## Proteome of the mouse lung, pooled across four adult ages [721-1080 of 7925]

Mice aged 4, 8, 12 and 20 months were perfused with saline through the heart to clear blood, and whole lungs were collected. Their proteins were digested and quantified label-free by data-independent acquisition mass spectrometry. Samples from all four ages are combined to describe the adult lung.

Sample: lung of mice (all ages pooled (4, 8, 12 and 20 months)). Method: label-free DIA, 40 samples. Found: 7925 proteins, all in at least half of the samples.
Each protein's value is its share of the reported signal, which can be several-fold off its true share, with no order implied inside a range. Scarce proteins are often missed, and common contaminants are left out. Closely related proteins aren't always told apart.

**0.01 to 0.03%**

* Abcb9
* Abhd14b
* Ablim3
* Abracl
* Acaa1a
* Acads
* Acadvl
* Acot13
* Acot9
* Acsl1
* Acss1
* Add1
* Add3
* Adipoq
* Agpat3
* Agrn
* Ahcyl2
* Aifm1
* Ak1
* Ak2
* Akap12
* Akap5
* Akr1e2
* Aldh1a7
* Aldh1l1
* Aldh3a2
* Aldh4a1
* Aldh7a1
* Aldh9a1
* Ap2a1
* Ap2a2
* Apbb1
* Apoe
* Apoh
* Arf4
* Arf5
* Arhgdib
* Arhgef1
* Arhgef7
* Arl8b
* Arpc1b
* Arrb1
* Asah1
* Ass1
* Atic
* Atp1b1
* Atp1b3
* Atp2a3
* Atp2b1
* Atp5mk
* Atp6v1b2
* Atp6v1e1
* Banf1
* Bcat2
* Bpgm
* Bphl
* C3
* Cadm1
* Cand1
* Capn1
* Cbr3
* Cct2
* Cct4
* Cct5
* Cct6a
* Cd200
* Cd34
* Cd38
* Cd44
* Cd47
* Cdh5
* Cdipt
* Cdk6
* Cfl2
* Cgn
* Chi3l1
* Chmp3
* Ckm
* Ckmt2
* Cnbp
* Col18a1
* Copa
* Copb2
* Cope
* Cox7a2
* Cp
* Cpne1
* Cpne3
* Cpt1a
* Crk
* Cryab
* Cryl1
* Cryz
* Cstb
* Ctnnb1
* Ctsb
* Ctsh
* Ctsz
* Cuta
* Cxadr
* Cyfip1
* Cyria
* Dag1
* Dars1
* Dbnl
* Dcn
* Dcxr
* Ddah1
* Dhx9
* Dmd
* Dnaja2
* Dnm2
* Dnpep
* Dpysl3
* Dynlrb1
* Ear2
* Eif2s1
* Eif2s3x
* Elavl1
* Eml2
* Entpd1
* Erp44
* Esyt1
* Fah
* Fam162a
* Fbln1
* Fgb
* Fkbp4
* Flnb
* Flnc
* Flot1
* Fus
* Gc
* Glod4
* Glrx
* Gnao1
* Got1
* Gpd1
* Gpd2
* Gpsm3
* Gsr
* Gss
* Gstt3
* Gucy1a1
* Gucy1b1
* H2-Ab1
* H2-K1
* Hint2
* Hnrnpa0
* Hnrnpr
* Hpcal1
* Hpgd
* Hras
* Hsd17b11
* Hsd17b12
* Hspa1b
* Hspa4l
* Hspg2
* Hyou1
* Iah1
* Idh3b
* Igha
* Ighg3
* Igkv1-117
* Igkv10-96
* Immt
* Isg15
* Isoc1
* Itga8
* Kctd12
* Khdrbs1
* Khsrp
* Lama3
* Lamb2
* Lamc1
* Lamp1
* Lamp2
* Lbr
* Lima1
* Lims2
* Lpcat1
* Lrg1
* Lrrc59
* Lsp1
* Lypla1
* Lypla2
* M6pr
* Macf1
* Maoa
* Map3k3
* Mapk3
* Mapre1
* Mapt
* Me1
* Mfap2
* Misp3
* Mme
* Mpo
* Mprip
* Mtarc2
* Mthfd1
* Mtpn
* Mug1
* Mxra7
* Myadm
* Myo1d
* Myof
* Nap1l1
* Nap1l4
* Naxd
* Ndufa13
* Ndufs1
* Ndufs3
* Niban1
* Nid1
* Nipsnap2
* Nptn
* Nsf
* Nt5c
* Nudcd1
* Nudt3
* Numa1
* Oxct1
* Pa2g4
* Pacsin2
* Pafah1b1
* Paics
* Pak2
* Palld
* Parpbp
* Pcca
* Pccb
* Pdlim2
* Pdlim5
* Pea15
* Pfkl
* Pfkp
* Pgm2
* Pitpna
* Plg
* Plscr1
* Ppp3ca
* Ppt1
* Prkcsh
* Prpf19
* Psma2
* Psma3
* Psma5
* Psma6
* Psmb2
* Psmb4
* Psmb6
* Psmb8
* Psmc1
* Psmc2
* Psmd11
* Psmd5
* Ptbp2
* Ptgfrn
* Ptgr1
* Ptgs1
* Ptk7
* Pura
* Purb
* Rab18
* Rab1a
* Rab2a
* Rab6a
* Rab8b
* Ramp2
* Rap1a
* Rars1
* Rasip1
* Rbbp7
* Rbmx
* Rhoc
* Rhog
* Rpl23a
* Rpl29
* Rpl38
* Rpl39
* Rps15
* Rps17
* Rps23
* Rps24
* Rtcb
* S100a13
* S100a4
* Sars1
* Scarb2
* Sec22b
* Sec61b
* Septin5
* Serbp1
* Serpina1e
* Serpinb6b
* Serpinb9
* Set
* Sftpd
* Shank3
* Skp1
* Slc25a12
* Slc25a20
* Slc27a4
* Slc34a2
* Slc3a2
* Slc43a3
* Snd1
* Snrpd2
* Snrpg
* Snx2
* Snx3
* Sptb
* Srsf1
* Srsf2
* Ssr1
* Ssr4
* St13
* Stom
* Stt3a
* Stx7
* Sub1
* Surf4
* Tbca
* Tcp1
* Tecr
* Tgfb1i1
* Thbs1
* Tmed10
* Tmed9
* Tmem43
* Tmod1
* Tnni3
* Tnnt2
* Tns2
* Tns3
* Tpp1
* Tpt1
* Tsn
* Tspan9
* Tspo
* Ttn
* Twf1
* Twf2
* Txndc17
* Txnl1
* Txnrd1
* Ube2i
* Ube2l3
* Ufm1
* Ugt1a6
* Uqcr10
* Uqcrh
* Usp5
* Vamp2
* Vapa
* Vasp
* Vps26a
* Vps29
* Vwf